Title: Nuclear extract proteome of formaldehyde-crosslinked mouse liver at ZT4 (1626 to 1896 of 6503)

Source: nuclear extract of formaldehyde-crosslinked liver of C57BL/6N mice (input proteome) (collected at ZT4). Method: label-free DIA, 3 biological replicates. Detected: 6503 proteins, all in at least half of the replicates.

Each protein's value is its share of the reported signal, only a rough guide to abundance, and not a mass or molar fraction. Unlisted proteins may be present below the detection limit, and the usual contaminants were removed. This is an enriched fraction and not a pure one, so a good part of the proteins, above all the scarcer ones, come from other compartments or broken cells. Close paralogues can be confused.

• Nmi – N-myc-interactor [O35309]: 70 ppm, usual location: cytoplasm and nucleus
• Bsg – Basigin [P18572]: 70 ppm, usual location: cell membrane and photoreceptor inner segment
• Tsfm – Elongation factor Ts, mitochondrial [Q9CZR8]: 70 ppm, usual location: mitochondrion
• Tollip – Toll-interacting protein [Q9QZ06]: 70 ppm, usual location: cytoplasm and endosome
• Gstt2 – Glutathione S-transferase theta-2 [Q61133]: 70 ppm, usual location: cytoplasm and cytosol
• Hsd17b12 – Very-long-chain 3-oxoacyl-CoA reductase [O70503]: 70 ppm, usual location: endoplasmic reticulum
• Yipf5 – Protein YIPF5 [Q9EQQ2]: 70 ppm, usual location: Golgi and cytoplasmic vesicle
• Plxnb2 – Plexin-B2 [B2RXS4]: 70 ppm, usual location: cell membrane
• Igtp – Immunity-related GTPase family M protein 3 [Q9DCE9]: 70 ppm, usual location: endoplasmic reticulum and cytoplasmic vesicle membrane
• Tars1 – Threonine--tRNA ligase 1, cytoplasmic [Q9D0R2]: 70 ppm, usual location: cytoplasm
• F2 – Prothrombin [P19221]: 70 ppm
• Cbs – Cystathionine beta-synthase [Q91WT9]: 70 ppm, usual location: cytoplasm and nucleus
• Eloa – Elongin-A [Q8CB77]: 70 ppm, usual location: nucleus
• Larp4 – La-related protein 4 [Q8BWW4]: 70 ppm, usual location: cytoplasm and stress granule
• Zc3h4 – Zinc finger CCCH domain-containing protein 4 [Q6ZPZ3]: 70 ppm, usual location: chromosome
• Ndufv3 – Isoform of Q8BK30, NADH dehydrogenase [ubiquinone] flavoprotein 3, mitochondrial [Q3U422]: 69 ppm
• Slc25a10 – Mitochondrial dicarboxylate carrier [Q9QZD8]: 69 ppm, usual location: mitochondrion
• Stat3 – Signal transducer and activator of transcription 3 [P42227]: 69 ppm, usual location: cytoplasm and nucleus
• Prkar1a – cAMP-dependent protein kinase type I-alpha regulatory subunit [Q9DBC7]: 69 ppm, usual location: cell membrane
• H2-K1 – H-2 class I histocompatibility antigen, K-B alpha chain [P01901]: 69 ppm, usual location: membrane
• Pdxdc1 – Pyridoxal-dependent decarboxylase domain-containing protein 1 [Q99K01]: 69 ppm
• Napa – Alpha-soluble NSF attachment protein [Q9DB05]: 69 ppm, usual location: cell membrane
• Cops2 – COP9 signalosome complex subunit 2 [P61202]: 69 ppm, usual location: cytoplasm and nucleus
• Grb7 – Growth factor receptor-bound protein 7 [Q03160]: 69 ppm, usual location: cytoplasm and cell projection
• Eif4a3 – Eukaryotic initiation factor 4A-III [Q91VC3]: 69 ppm, usual location: nucleus and cytoplasm
• Bbox1 – Gamma-butyrobetaine dioxygenase [Q924Y0]: 69 ppm, usual location: cytoplasm
• Vtn – Vitronectin [P29788]: 69 ppm, usual location: secreted and extracellular space
• Dusp23 – Dual specificity protein phosphatase 23 [Q6NT99]: 69 ppm, usual location: cytoplasm and cytosol
• Sephs1 – Selenide, water dikinase 1 [Q8BH69]: 68 ppm, usual location: cell membrane and nucleus
• Atp1a1 – Sodium/potassium-transporting ATPase subunit alpha-1 [Q8VDN2]: 68 ppm, usual location: cell membrane and basolateral cell membrane
• H2-Q10 – H-2 class I histocompatibility antigen, Q10 alpha chain [P01898]: 68 ppm, usual location: membrane
• Rer1 – Protein RER1 [Q9CQU3]: 68 ppm, usual location: Golgi
• Nfu1 – NFU1 iron-sulfur cluster scaffold homolog, mitochondrial [Q9QZ23]: 68 ppm, usual location: mitochondrion and cytoplasm
• H1-1 – Histone H1.1 [P43275]: 68 ppm, usual location: nucleus and chromosome
• Qki – KH domain-containing RNA-binding protein QKI [Q9QYS9]: 68 ppm, usual location: cytoplasm and nucleus
• Nsun2 – RNA cytosine C(5)-methyltransferase NSUN2 [Q1HFZ0]: 68 ppm, usual location: nucleus and nucleolus
• Palld – Palladin [Q9ET54]: 68 ppm, usual location: cytoplasm and cytoskeleton
• Col4a2 – Collagen alpha-2(IV) chain [P08122]: 68 ppm, usual location: secreted and extracellular space
• Rangap1 – Ran GTPase-activating protein 1 [P46061]: 68 ppm, usual location: cytoplasm and nucleus
• Rab11fip5 – Rab11 family-interacting protein 5 [Q8R361]: 68 ppm, usual location: cytoplasm and recycling endosome membrane
• Sco1 – Protein SCO1 homolog, mitochondrial [Q5SUC9]: 68 ppm, usual location: mitochondrion
• Lrrc47 – Leucine-rich repeat-containing protein 47 [Q505F5]: 68 ppm
• Twf1 – Twinfilin-1 [Q91YR1]: 67 ppm, usual location: cytoplasm and cytoskeleton
• Sod3 – Extracellular superoxide dismutase [Cu-Zn] [O09164]: 67 ppm, usual location: secreted and extracellular space
• Rpe – Ribulose-phosphate 3-epimerase [Q8VEE0]: 67 ppm
• Stag1 – Cohesin subunit SA-1 [Q9D3E6]: 67 ppm, usual location: nucleus and chromosome
• Commd9 – COMM domain-containing protein 9 [Q8K2Q0]: 67 ppm, usual location: nucleus and cytoplasmic vesicle
• Galt – Galactose-1-phosphate uridylyltransferase [Q03249]: 67 ppm
• Sorbs1 – Sorbin and SH3 domain-containing protein 1 [Q62417]: 67 ppm, usual location: cell junction and adherens junction
• Npepl1 – Probable aminopeptidase NPEPL1 [Q6NSR8]: 67 ppm
• Bola2 – BolA-like protein 2 [Q8BGS2]: 67 ppm, usual location: cytoplasm and nucleus
• Ggcx – Vitamin K-dependent gamma-carboxylase [Q9QYC7]: 67 ppm, usual location: endoplasmic reticulum
• Nup37 – Nucleoporin Nup37 [Q9CWU9]: 67 ppm, usual location: chromosome and centromere
• Fggy – FGGY carbohydrate kinase domain-containing protein [A2AJL3]: 67 ppm
• Txnrd1 – Thioredoxin reductase 1, cytoplasmic [Q9JMH6]: 67 ppm, usual location: cytoplasm
• Stt3b – Dolichyl-diphosphooligosaccharide--protein glycosyltransferase subunit STT3B [Q3TDQ1]: 66 ppm, usual location: endoplasmic reticulum
• Cyp8b1 – 7-alpha-hydroxycholest-4-en-3-one 12-alpha-hydroxylase [O88962]: 66 ppm, usual location: endoplasmic reticulum and microsome membrane
• Hspb1 – Heat shock protein beta-1 [P14602]: 66 ppm, usual location: cytoplasm and nucleus
• Serpinc1 – Antithrombin-III [P32261]: 66 ppm, usual location: secreted and extracellular space
• Nedd4 – E3 ubiquitin-protein ligase NEDD4 [P46935]: 66 ppm, usual location: cytoplasm and nucleus
• Pxn – Paxillin [Q8VI36]: 66 ppm, usual location: cytoplasm and cytoskeleton
• Rap1b – Ras-related protein Rap-1b [Q99JI6]: 66 ppm, usual location: cell membrane and cytoplasm
• Timm8b – Mitochondrial import inner membrane translocase subunit Tim8 B [P62077]: 66 ppm, usual location: mitochondrion
• Gsdmd – Gasdermin-D [Q9D8T2]: 66 ppm, usual location: cytoplasm and cytosol
• Plin2 – Perilipin-2 [P43883]: 66 ppm, usual location: membrane and lipid droplet
• Rbm4b – RNA-binding protein 4B [Q8VE92]: 66 ppm, usual location: nucleus and nucleolus
• Nup153 – Nuclear pore complex protein Nup153 [E9Q3G8]: 66 ppm, usual location: nucleus and nuclear pore complex
• Usp9x – Ubiquitin carboxyl-terminal hydrolase 9X [P70398]: 66 ppm, usual location: cytoplasm and cytosol
• Ide – Insulin-degrading enzyme [Q9JHR7]: 66 ppm, usual location: cytoplasm and cytosol
• Nudcd2 – NudC domain-containing protein 2 [Q9CQ48]: 66 ppm, usual location: chromosome and centromere
• Eif4g2 – Eukaryotic translation initiation factor 4 gamma 2 [Q62448]: 65 ppm
• Ckb – Creatine kinase B-type [Q04447]: 65 ppm, usual location: cytoplasm and cytosol
• Hnrnph3 – Isoform of D3Z3N4, Heterogeneous nuclear ribonucleoprotein H3 [D3YWT1]: 65 ppm
• Arf6 – ADP-ribosylation factor 6 [P62331]: 65 ppm, usual location: cytoplasm and cytosol
• Sdc1 – Syndecan-1 [P18828]: 65 ppm, usual location: membrane and secreted
• Adh4 – All-trans-retinol dehydrogenase [NAD(+)] ADH4 [Q9QYY9]: 65 ppm, usual location: cytoplasm
• Smarcd2 – SWI/SNF-related matrix-associated actin-dependent regulator of chromatin subfamily D member 2 [Q99JR8]: 65 ppm, usual location: nucleus
• Cntrl – Centriolin [A2AL36]: 65 ppm, usual location: cytoplasm and cytoskeleton
• Eefsec – Selenocysteine-specific elongation factor [Q9JHW4]: 65 ppm, usual location: cytoplasm and nucleus
• Csrp1 – Cysteine and glycine-rich protein 1 [P97315]: 65 ppm, usual location: nucleus
• Txndc12 – Thioredoxin domain-containing protein 12 [Q9CQU0]: 65 ppm, usual location: endoplasmic reticulum
• Upb1 – Beta-ureidopropionase [Q8VC97]: 65 ppm, usual location: cytoplasm
• Znrf2 – E3 ubiquitin-protein ligase ZNRF2 [Q71FD5]: 65 ppm, usual location: endosome membrane and lysosome
• Cryzl2 – Quinone oxidoreductase-like protein 2 [Q3UNZ8]: 65 ppm
• Zzef1 – Zinc finger ZZ-type and EF-hand domain-containing protein 1 [Q5SSH7]: 65 ppm
• Dbnl – Drebrin-like protein [Q62418]: 64 ppm, usual location: cytoplasm and cytoskeleton
• Gart – Trifunctional purine biosynthetic protein adenosine-3 [Q64737]: 64 ppm
• Kif13b – Kinesin family member 13B [A0A286YCV9]: 64 ppm
• Rpl37 – Large ribosomal subunit protein eL37 [Q9D823]: 64 ppm, usual location: cytoplasm
• Ndufb8 – NADH dehydrogenase [ubiquinone] 1 beta subcomplex subunit 8, mitochondrial [Q9D6J5]: 64 ppm, usual location: mitochondrion
• Ddx42 – ATP-dependent RNA helicase DDX42 [Q810A7]: 64 ppm, usual location: cytoplasm and nucleus
• Gpam – Glycerol-3-phosphate acyltransferase 1, mitochondrial [Q61586]: 64 ppm, usual location: mitochondrion
• Sptlc2 – Serine palmitoyltransferase 2 [P97363]: 64 ppm, usual location: endoplasmic reticulum
• Acsl6 – Long-chain-fatty-acid--CoA ligase 6 [Q91WC3]: 64 ppm, usual location: mitochondrion and peroxisome
• Pdcd10 – Programmed cell death protein 10 [Q8VE70]: 64 ppm, usual location: cytoplasm and Golgi
• Mtfr1l – Mitochondrial fission regulator 1-like [Q9CWE0]: 64 ppm, usual location: mitochondrion
• Xdh – Xanthine dehydrogenase/oxidase [Q00519]: 64 ppm, usual location: cytoplasm and peroxisome
• Nup205 – Isoform of B9EJ54, Nucleoporin 205 [A0A0J9YUD5]: 64 ppm
• Lypla2 – Acyl-protein thioesterase 2 [Q9WTL7]: 64 ppm, usual location: cytoplasm
• Prpf8 – Pre-mRNA-processing-splicing factor 8 [Q99PV0]: 64 ppm, usual location: nucleus
• Pzp – Pregnancy zone protein [Q61838]: 64 ppm, usual location: secreted
• Uvrag – UV radiation resistance-associated protein [Q8K245]: 63 ppm, usual location: late endosome and lysosome
• Strn – Striatin [O55106]: 63 ppm, usual location: cytoplasm and membrane
• Iscu – Iron-sulfur cluster assembly enzyme ISCU [Q9D7P6]: 63 ppm, usual location: mitochondrion
• Anxa2 – Annexin A2 [P07356]: 63 ppm, usual location: secreted and extracellular space
• Naga – Alpha-N-acetylgalactosaminidase [Q9QWR8]: 63 ppm, usual location: lysosome
• Gstm3 – Glutathione S-transferase Mu 3 [P19639]: 63 ppm, usual location: cytoplasm
• Hars2 – Histidine--tRNA ligase, mitochondrial [Q99KK9]: 63 ppm, usual location: mitochondrion
• Sugt1 – Protein SGT1 homolog [Q9CX34]: 63 ppm, usual location: cytoplasm and nucleus
• Slc25a15 – Mitochondrial ornithine transporter 1 [Q9WVD5]: 63 ppm, usual location: mitochondrion
• Zfp69 – Zinc finger protein 69 [A2A761]: 63 ppm, usual location: nucleus
• Tgfbi – Transforming growth factor-beta-induced protein ig-h3 [P82198]: 63 ppm, usual location: secreted and extracellular space
• Hexim1 – Protein HEXIM1 [Q8R409]: 63 ppm, usual location: nucleus and cytoplasm
• Fam50a – Protein FAM50A [Q9WV03]: 63 ppm, usual location: nucleus
• Timm10 – Mitochondrial import inner membrane translocase subunit Tim10 [P62073]: 63 ppm, usual location: mitochondrion
• Pds5b – Sister chromatid cohesion protein PDS5 homolog B [Q4VA53]: 63 ppm, usual location: nucleus
• Tgfbr2 – TGF-beta receptor type-2 [Q62312]: 62 ppm, usual location: cell membrane and membrane raft
• Tbcel – Tubulin-specific chaperone cofactor E-like protein [Q8C5W3]: 62 ppm, usual location: cytoplasm and cytoskeleton
• Emc8 – ER membrane protein complex subunit 8 [O70378]: 62 ppm, usual location: endoplasmic reticulum
• Os9 – Protein OS-9 [Q8K2C7]: 62 ppm, usual location: endoplasmic reticulum
• Larp1 – La-related protein 1 [Q6ZQ58]: 62 ppm, usual location: cytoplasm and cytoplasmic granule
• C2cd2 – C2 domain-containing protein 2 [E9Q3C1]: 62 ppm, usual location: membrane
• Ugt1a7 – UDP-glucuronosyltransferase 1A7 [Q6ZQM8]: 62 ppm, seen in 2 of 3, usual location: endoplasmic reticulum
• Ankrd26 – Ankyrin repeat domain-containing protein 26 [Q811D2]: 62 ppm, usual location: cytoplasm and cytosol
• Nxf1 – Nuclear RNA export factor 1 [Q99JX7]: 62 ppm, usual location: nucleus and nucleoplasm
• Zc3h14 – Zinc finger CCCH domain-containing protein 14 [Q8BJ05]: 62 ppm, usual location: nucleus
• Irf2bp2 – Interferon regulatory factor 2-binding protein 2 [E9Q1P8]: 62 ppm, usual location: cytoplasm and nucleus
• Ddb1 – DNA damage-binding protein 1 [Q3U1J4]: 62 ppm, usual location: cytoplasm and nucleus
• Col6a2 – Collagen alpha-2(VI) chain [Q02788]: 62 ppm, usual location: secreted and extracellular space
• Fndc3a – Fibronectin type-III domain-containing protein 3A [Q8BX90]: 62 ppm, usual location: Golgi
• Gnl1 – Guanine nucleotide-binding protein-like 1 [P36916]: 62 ppm
• Fkbp8 – Peptidyl-prolyl cis-trans isomerase FKBP8 [O35465]: 61 ppm, usual location: mitochondrion
• Prpsap1 – Phosphoribosyl pyrophosphate synthase-associated protein 1 [Q9D0M1]: 61 ppm
• Esyt1 – Extended synaptotagmin-1 [Q3U7R1]: 61 ppm, usual location: endoplasmic reticulum and cell membrane
• Ptpn6 – Tyrosine-protein phosphatase non-receptor type 6 [P29351]: 61 ppm, usual location: cytoplasm and nucleus
• Ddx21 – Nucleolar RNA helicase 2 [Q9JIK5]: 61 ppm, usual location: nucleus and nucleolus
• Atxn2l – Ataxin-2-like protein [Q7TQH0]: 61 ppm, usual location: membrane and cytoplasm
• Mapk14 – Mitogen-activated protein kinase 14 [P47811]: 61 ppm, usual location: cytoplasm and nucleus
• Apex1 – DNA repair nuclease/redox regulator APEX1 [P28352]: 61 ppm, usual location: nucleus and nucleolus
• Pafah1b2 – Platelet-activating factor acetylhydrolase IB subunit alpha2 [Q61206]: 61 ppm, usual location: cytoplasm
• Ppie – Peptidyl-prolyl cis-trans isomerase E [Q9QZH3]: 61 ppm, usual location: nucleus
• Ckap4 – Cytoskeleton-associated protein 4 [Q8BMK4]: 61 ppm, usual location: endoplasmic reticulum and cell membrane
• Nmnat3 – Nicotinamide/nicotinic acid mononucleotide adenylyltransferase 3 [Q99JR6]: 61 ppm, usual location: mitochondrion
• Hmox2 – Heme oxygenase 2 [O70252]: 61 ppm, usual location: microsome membrane and endoplasmic reticulum
• Ttc38 – Tetratricopeptide repeat protein 38 [A3KMP2]: 61 ppm
• Ptpmt1 – Phosphatidylglycerophosphatase and protein-tyrosine phosphatase 1 [Q66GT5]: 61 ppm, usual location: mitochondrion
• Commd3 – COMM domain-containing protein 3 [Q63829]: 61 ppm, usual location: cytoplasm and nucleus
• Hsd17b7 – 3-keto-steroid reductase/17-beta-hydroxysteroid dehydrogenase 7 [O88736]: 61 ppm, usual location: endoplasmic reticulum
• Lsm14a – Protein LSM14 homolog A [Q8K2F8]: 61 ppm, usual location: cytoplasm and p-body
• Dpy30 – Protein dpy-30 homolog [Q99LT0]: 61 ppm, usual location: nucleus and Golgi
• Fam98c – Family with sequence similarity 98, member C [E9PYD1]: 61 ppm
• Pygb – Glycogen phosphorylase, brain form [Q8CI94]: 60 ppm
• Synm – Synemin [Q70IV5]: 60 ppm, usual location: cytoplasm and cytoskeleton
• Cept1 – Choline/ethanolaminephosphotransferase 1 [Q8BGS7]: 60 ppm, usual location: endoplasmic reticulum and nucleus
• Rdh16 – Retinol dehydrogenase 16 [O54909]: 60 ppm, usual location: endoplasmic reticulum and microsome membrane
• Itga1 – Integrin alpha-1 [Q3V3R4]: 60 ppm, usual location: membrane
• Lamb3 – Laminin subunit beta-3 [Q61087]: 60 ppm, seen in 2 of 3, usual location: secreted and extracellular space
• Smap2 – Stromal membrane-associated protein 2 [Q7TN29]: 60 ppm, usual location: cytoplasm
• Exosc4 – Exosome complex component RRP41 [Q921I9]: 60 ppm, usual location: cytoplasm and nucleus
• Mrpl43 – Large ribosomal subunit protein mL43 [Q99N89]: 60 ppm, usual location: mitochondrion
• Elovl5 – Very long chain fatty acid elongase 5 [Q8BHI7]: 60 ppm, usual location: endoplasmic reticulum and cell projection
• Nfia – Nuclear factor 1 A-type [Q02780]: 60 ppm, usual location: nucleus
• Itsn1 – Intersectin-1 [Q9Z0R4]: 60 ppm, usual location: endomembrane system and synapse
• Cds2 – Phosphatidate cytidylyltransferase 2 [Q99L43]: 60 ppm, usual location: endoplasmic reticulum
• Gps2 – G protein pathway suppressor 2 [Q921N8]: 60 ppm, usual location: nucleus and mitochondrion
• Serpina3k – Serine protease inhibitor A3K [P07759]: 60 ppm, usual location: secreted
• Hspa4 – Heat shock 70 kDa protein 4 [Q61316]: 60 ppm, usual location: cytoplasm
• Rnf114 – E3 ubiquitin-protein ligase RNF114 [Q9ET26]: 59 ppm, usual location: cytoplasm and nucleus
• Blvra – Biliverdin reductase A [Q9CY64]: 59 ppm, usual location: cytoplasm and cytosol
• Mrpl17 – Large ribosomal subunit protein bL17m [Q9D8P4]: 59 ppm, usual location: mitochondrion
• Ufl1 – E3 UFM1-protein ligase 1 [Q8CCJ3]: 59 ppm, usual location: endoplasmic reticulum and cytoplasm
• Col4a1 – Collagen alpha-1(IV) chain [P02463]: 59 ppm, usual location: secreted and extracellular space
• Dkc1 – H/ACA ribonucleoprotein complex subunit DKC1 [Q9ESX5]: 59 ppm, usual location: nucleus and nucleolus
• Ttll12 – Tubulin--tyrosine ligase-like protein 12 [Q3UDE2]: 59 ppm, usual location: cytoplasm and midbody
• Safb2 – Scaffold attachment factor B2 [Q80YR5]: 59 ppm, usual location: cytoplasm and nucleus
• Akap8 – A-kinase anchor protein 8 [Q9DBR0]: 59 ppm, usual location: nucleus and nucleolus
• Ubr4 – E3 ubiquitin-protein ligase UBR4 [A2AN08]: 59 ppm, usual location: cytoplasm and cytoskeleton
• Phldb2 – Pleckstrin homology-like domain family B member 2 [Q8K1N2]: 59 ppm, usual location: cytoplasm and membrane
• Ciao1 – Probable cytosolic iron-sulfur protein assembly protein CIAO1 [Q99KN2]: 59 ppm, usual location: cytoplasm
• Klc4 – Kinesin light chain 4 [Q9DBS5]: 59 ppm, usual location: cytoplasm and cytoskeleton
• Ranbp1 – Ran-specific GTPase-activating protein [P34022]: 59 ppm
• Agfg2 – Arf-GAP domain and FG repeat-containing protein 2 [Q80WC7]: 59 ppm
• Cars1 – Cysteine--tRNA ligase, cytoplasmic [Q9ER72]: 59 ppm, usual location: cytoplasm
• Hcfc1 – Host cell factor 1 [Q61191]: 59 ppm, usual location: nucleus and cytoplasm
• Abcb11 – Bile salt export pump [Q9QY30]: 59 ppm, usual location: apical cell membrane and recycling endosome membrane
• Ik – Protein Red [Q9Z1M8]: 59 ppm, usual location: nucleus and nucleoplasm
• Akr1c12 – Aldo-keto reductase a [Q9JLI0]: 59 ppm
• Abcf1 – ATP-binding cassette sub-family F member 1 [Q6P542]: 58 ppm, usual location: cytoplasm and nucleus
• Prcc – Papillary Renal Cell carcinoma (Translocation-associated) [Q9EQC8]: 58 ppm
• Ppm1b – Protein phosphatase 1B [P36993]: 58 ppm, usual location: cytoplasm and cytosol
• Itga3 – Integrin alpha-3 [Q62470]: 58 ppm, usual location: cell membrane and cell projection
• Emc3 – ER membrane protein complex subunit 3 [Q99KI3]: 58 ppm, usual location: endoplasmic reticulum
• Atp1b3 – Sodium/potassium-transporting ATPase subunit beta-3 [P97370]: 58 ppm, usual location: apical cell membrane and basolateral cell membrane
• Wdr5 – WD repeat-containing protein 5 [P61965]: 58 ppm, usual location: nucleus
• Afg2a – ATPase family gene 2 protein homolog A [Q3UMC0]: 58 ppm, usual location: cytoplasm and mitochondrion
• Faf2 – FAS-associated factor 2 [Q3TDN2]: 58 ppm, usual location: cytoplasm and lipid droplet
• Cdk5rap3 – CDK5 regulatory subunit-associated protein 3 [Q99LM2]: 58 ppm, usual location: endoplasmic reticulum and cytoplasm
• Sco2 – Protein SCO2 homolog, mitochondrial [Q8VCL2]: 58 ppm, usual location: mitochondrion
• Smarce1 – SWI/SNF-related matrix-associated actin-dependent regulator of chromatin subfamily E member 1 [O54941]: 58 ppm, usual location: nucleus
• Gfm1 – Elongation factor G, mitochondrial [Q8K0D5]: 58 ppm, usual location: mitochondrion
• Zdhhc5 – Palmitoyltransferase ZDHHC5 [Q8VDZ4]: 58 ppm, usual location: cell membrane
• Hypk – Huntingtin-interacting protein K [Q9CR41]: 58 ppm, usual location: nucleus and cytoplasm
• Eif2b2 – Translation initiation factor eIF2B subunit beta [Q99LD9]: 58 ppm, usual location: cytoplasm and cytosol
• Srsf4 – Serine/arginine-rich splicing factor 4 [Q8VE97]: 57 ppm, usual location: nucleus
• Acnat1 – Acyl-coenzyme A amino acid N-acyltransferase 1 [A2AKK5]: 57 ppm, usual location: peroxisome
• Bzw1 – eIF5-mimic protein 2 [Q9CQC6]: 57 ppm
• Cgnl1 – Cingulin-like protein 1 [Q6AW69]: 57 ppm, usual location: cell junction and tight junction
• Srpra – Signal recognition particle receptor subunit alpha [Q9DBG7]: 57 ppm, usual location: endoplasmic reticulum
• S100a10 – Protein S100-A10 [P08207]: 57 ppm
• Sart1 – U4/U6.U5 tri-snRNP-associated protein 1 [Q9Z315]: 57 ppm, usual location: nucleus
• Gimap4 – GTPase IMAP family member 4 [Q99JY3]: 57 ppm, usual location: cytoplasm and cytosol
• Acnat2 – Acyl-coenzyme A amino acid N-acyltransferase 2 [Q8BGG9]: 57 ppm, usual location: peroxisome
• Aox3 – Aldehyde oxidase 3 [G3X982]: 57 ppm, usual location: cytoplasm
• Pitpna – Phosphatidylinositol transfer protein alpha isoform [P53810]: 57 ppm, usual location: cytoplasm and nucleus
• Bag6 – Large proline-rich protein BAG6 [Q9Z1R2]: 57 ppm, usual location: cytoplasm and cytosol
• Dhrs7 – Dehydrogenase/reductase SDR family member 7 [Q9CXR1]: 57 ppm, usual location: endoplasmic reticulum
• Ppox – Protoporphyrinogen oxidase [P51175]: 57 ppm, usual location: mitochondrion
• Pitrm1 – Presequence protease, mitochondrial [Q8K411]: 57 ppm, usual location: mitochondrion
• Sap30bp – SAP30-binding protein [Q02614]: 57 ppm, usual location: nucleus
• Hint3 – Adenosine 5'-monophosphoramidase HINT3 [Q9CPS6]: 57 ppm, usual location: cytoplasm and nucleus
• Nudt16 – U8 snoRNA-decapping enzyme [Q6P3D0]: 56 ppm, usual location: nucleus and nucleolus
• Hars1 – Histidine--tRNA ligase, cytoplasmic [Q61035]: 56 ppm, usual location: cytoplasm
• Hnrnpdl – Heterogeneous nuclear ribonucleoprotein D-like [Q9Z130]: 56 ppm, usual location: nucleus and cytoplasm
• Ddx6 – Probable ATP-dependent RNA helicase DDX6 [P54823]: 56 ppm, usual location: cytoplasm and p-body
• Creg1 – Protein CREG1 [O88668]: 56 ppm, usual location: secreted
• Mrpl38 – Large ribosomal subunit protein mL38 [Q8K2M0]: 56 ppm, usual location: mitochondrion
• Psmd12 – 26S proteasome non-ATPase regulatory subunit 12 [Q9D8W5]: 56 ppm
• Fcho2 – F-BAR domain only protein 2 [Q3UQN2]: 56 ppm, usual location: membrane and clathrin-coated pit
• Kctd9 – BTB/POZ domain-containing protein KCTD9 [Q80UN1]: 56 ppm
• Phka2 – Phosphorylase b kinase regulatory subunit alpha, liver isoform [Q8BWJ3]: 56 ppm, usual location: cell membrane
• Iars2 – Isoleucine--tRNA ligase, mitochondrial [Q8BIJ6]: 56 ppm, usual location: mitochondrion
• Rarres2 – Retinoic acid receptor responder protein 2 [Q9DD06]: 56 ppm, usual location: secreted
• Cers2 – Ceramide synthase 2 [Q924Z4]: 56 ppm, usual location: endoplasmic reticulum
• Eps8l2 – Epidermal growth factor receptor kinase substrate 8-like protein 2 [Q99K30]: 56 ppm, usual location: cytoplasm and cell projection
• Sin3a – Paired amphipathic helix protein Sin3a [Q60520]: 56 ppm, usual location: nucleus and nucleolus
• Ncbp2as2 – RIKEN cDNA 0610012G03 gene [A0A0J9YTR2]: 56 ppm
• Rtn3 – Reticulon-3 [Q9ES97]: 56 ppm, usual location: endoplasmic reticulum and Golgi
• Nbas – Neuroblastoma amplified sequence [E9Q411]: 56 ppm
• Rigi – Antiviral innate immune response receptor RIG-I [Q6Q899]: 56 ppm, usual location: cytoplasm and cell projection
• Myef2 – Myelin expression factor 2 [Q8C854]: 56 ppm, usual location: nucleus
• Ythdf2 – YTH domain-containing family protein 2 [Q91YT7]: 56 ppm, usual location: cytoplasm and cytosol
• Mrps18c – Small ribosomal subunit protein bS18m [Q8R2L5]: 55 ppm, usual location: mitochondrion
• Mat2b – Methionine adenosyltransferase 2 subunit beta [Q99LB6]: 55 ppm
• Stbd1 – Starch-binding domain-containing protein 1 [Q8C7E7]: 55 ppm, usual location: preautophagosomal structure membrane and endoplasmic reticulum
• Gch1 – GTP cyclohydrolase 1 [Q05915]: 55 ppm, usual location: cytoplasm and nucleus
• Ap3b1 – AP-3 complex subunit beta-1 [Q9Z1T1]: 55 ppm, usual location: cytoplasmic vesicle and clathrin-coated vesicle membrane
• Tram1 – Translocating chain-associated membrane protein 1 [Q91V04]: 55 ppm, usual location: endoplasmic reticulum
• Uchl5 – Ubiquitin carboxyl-terminal hydrolase isozyme L5 [Q9WUP7]: 55 ppm, usual location: cytoplasm and nucleus
• Odr4 – Protein odr-4 homolog [Q4PJX1]: 55 ppm, usual location: membrane
• Rbbp5 – Retinoblastoma-binding protein 5 [Q8BX09]: 55 ppm, usual location: nucleus
• Adss1 – Adenylosuccinate synthetase isozyme 1 [P28650]: 55 ppm, usual location: cytoplasm and membrane
• Rtkn2 – Rhotekin-2 [Q14B46]: 55 ppm
• Prpf38b – Pre-mRNA-splicing factor 38B [Q80SY5]: 55 ppm, usual location: nucleus
• Txlna – Alpha-taxilin [Q6PAM1]: 55 ppm
• Ankfy1 – Rabankyrin-5 [Q810B6]: 55 ppm, usual location: cytoplasm and endosome membrane
• Acta1 – Actin, alpha skeletal muscle [P68134]: 55 ppm, usual location: cytoplasm and cytoskeleton
• Raver1 – Ribonucleoprotein PTB-binding 1 [Q9CW46]: 54 ppm, usual location: nucleus and cytoplasm
• Rab14 – Ras-related protein Rab-14 [Q91V41]: 54 ppm, usual location: recycling endosome and early endosome membrane
• Nqo2 – Ribosyldihydronicotinamide dehydrogenase [quinone] [Q9JI75]: 54 ppm, usual location: cytoplasm
• Dst – Dystonin [Q91ZU6]: 54 ppm, usual location: cytoplasm and cytoskeleton
• Gimd1 – GTPase IMAP family member GIMD1 [E9PW74]: 54 ppm
• Chmp1b1 – Charged multivesicular body protein 1B1 [Q99LU0]: 54 ppm, usual location: cytoplasm and cytosol
• Mapk1 – Mitogen-activated protein kinase 1 [P63085]: 54 ppm, usual location: cytoplasm and cytoskeleton
• Drg1 – Developmentally-regulated GTP-binding protein 1 [P32233]: 54 ppm, usual location: nucleus and cytoplasm
• Strn3 – Striatin-3 [Q9ERG2]: 54 ppm, usual location: cytoplasm and membrane
• G6pc1 – Glucose-6-phosphatase catalytic subunit 1 [P35576]: 54 ppm, usual location: endoplasmic reticulum
• Nme3 – Nucleoside diphosphate kinase 3 [Q9WV85]: 54 ppm, usual location: mitochondrion and cytoplasm
• Tmed9 – Transmembrane emp24 domain-containing protein 9 [Q99KF1]: 54 ppm, usual location: endoplasmic reticulum and Golgi
• Gstm6 – Glutathione S-transferase Mu 6 [O35660]: 54 ppm, usual location: cytoplasm
• Mrps23 – Small ribosomal subunit protein mS23 [Q8VE22]: 54 ppm, usual location: mitochondrion
• Ripk1 – Receptor-interacting serine/threonine-protein kinase 1 [Q60855]: 54 ppm, usual location: cytoplasm and cell membrane